Title: Homo sapiens Cholesin (C7orf50)

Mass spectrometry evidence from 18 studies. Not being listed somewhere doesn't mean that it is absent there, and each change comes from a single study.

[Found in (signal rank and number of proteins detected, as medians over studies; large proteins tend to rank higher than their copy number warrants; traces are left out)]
SCC61 cells | rank 770 of 3300 (1 study)
JSQ-3 cells | rank 800 of 3300 (1 study)
143B cells | rank 1000 of 4500 (1 study)
SQ20B cells | rank 880 of 3200 (1 study)
HGEK-16 gingival keratinocytes | rank 1400 of 3100 (1 study)
HGEK-16 gingival keratinocytes (Homo sapiens with Aggregatibacter aphrophilus with Aggregatibacter actinomycetemcomitans) | rank 1600 of 3300 (1 study)
ACH-3P cells | rank 1500 of 2600 (1 study)
A549-ACE2 cells | rank 2500 of 6300 (1 study)
HGEK-16 gingival keratinocytes (Homo sapiens with Aggregatibacter aphrophilus) | rank 1800 of 3300 (1 study)
A549-ACE2 cells (Homo sapiens with Severe acute respiratory syndrome coronavirus 2) | rank 2500 of 6300 (1 study)
HGEK-16 gingival keratinocytes (Homo sapiens with Aggregatibacter actinomycetemcomitans) | rank 1900 of 3300 (1 study)
brain microvascular endothelial cells | rank 2400 of 4900 (3 studies, 2300 to 2600)
NALM-6 cells | rank 3300 of 8100 (1 study)
K562 cells | rank 4800 of 8100 (1 study)
giant cell tumor of bone cells | rank 4600 of 7000 (1 study)
bone marrow mesenchymal stem cells | rank 4700 of 7100 (1 study)

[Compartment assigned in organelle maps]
nucleus | NCI-H1568 cells, NCI-H1975 cells, NCI-H2009 cells, NCI-H727 cells

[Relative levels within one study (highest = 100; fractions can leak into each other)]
A3 cells 100, PEER cells 85, Jurkat cells 81, CCRF-SB cells 74, down to Kasumi-2 cells 34

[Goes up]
day 4 of differentiation vs day 0 iPSCs, in human Ff-I01 iPSCs differentiated into hepatocyte-like cells in 2D culture: 1.8-fold (n=2)
day 7 of differentiation vs day 0 iPSCs, in human Ff-I01 iPSCs differentiated into hepatocyte-like cells in 2D culture: 1.6-fold (n=3)

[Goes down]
serum starvation (0.01% FBS, 1 day) vs complete medium, in proliferative early-passage human IMR90 lung fibroblasts: 1.6-fold (n=3)
day 17 of differentiation vs day 0 iPSCs, in human Ff-I01 iPSCs differentiated into hepatocyte-like cells in 2D culture: 2-fold (n=2)
day 59 duct-like organoids vs day 13 pancreatic progenitors, in pancreatic cells differentiated in vitro from human embryonic stem cell line HUES8: 1.4-fold (n=3)

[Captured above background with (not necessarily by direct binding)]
anti-SND1 pull-down vs IgG, uninfected cells, in co-immunoprecipitations from human A549-ACE2 cells: 2.8-fold (n=2)
anti-SND1 pull-down vs IgG, SARS-CoV-2 infected cells, in co-immunoprecipitations from human A549-ACE2 cells: 2.5-fold (n=2)

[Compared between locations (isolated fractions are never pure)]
nucleus vs cytosol, resting cells, in Homo sapiens CD4+ T cells: 2.2-fold higher (n=3)
small membrane-bound remnants vs cell lysate, in human SW620 colorectal cancer cells: quantified only in SW620 lysate (n=3)

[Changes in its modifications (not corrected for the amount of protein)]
S175 phosphorylation (C9JQV0): kinase-dead DYRK1A(K188R)-SFB vs wild-type DYRK1A-SFB overexpression, in human RPE-1 retinal pigment epithelial cells: 1.4-fold lower (n=4)